## SPANXC, Sperm protein associated with the nucleus on the X chromosome C in Homo sapiens

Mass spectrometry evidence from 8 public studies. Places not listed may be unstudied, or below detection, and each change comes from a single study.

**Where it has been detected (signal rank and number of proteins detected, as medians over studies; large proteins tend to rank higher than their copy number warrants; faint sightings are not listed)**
• K029A cells: #3900 of 6300 (1 study)
• A375 cells: #3900 of 6100 (1 study)
• MCF7 cells: #4700 of 6900 (1 study)

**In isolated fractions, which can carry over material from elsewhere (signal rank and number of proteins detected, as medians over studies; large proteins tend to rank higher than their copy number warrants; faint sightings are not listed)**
• breast cancer bone metastatic cells, Dact1 condensates: #270 of 1100 (1 study)

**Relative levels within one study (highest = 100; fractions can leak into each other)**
• MDA-MB-231 cells 100, BT-549 cells 50, SUM185PE cells 50, HCC1937 cells 38, down to HCC2157 cells 31

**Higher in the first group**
• Torin plus ATR inhibitor vs Torin alone [cultured human cells (FamC set)]: 1.4× (n=4)
• palbociclib (7 days) vs DMSO, in serum-containing medium [human MDA-MB-231 breast cancer cells]: 2.5× (n=2)
• palbociclib (7 days) vs DMSO, serum-free medium for the last 24 h [human MDA-MB-231 breast cancer cells]: 2× (n=3)

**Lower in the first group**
• WEHI-092 (6 h) vs DMSO [human MDA-MB-231 breast cancer cells]: 1.5× (n=5)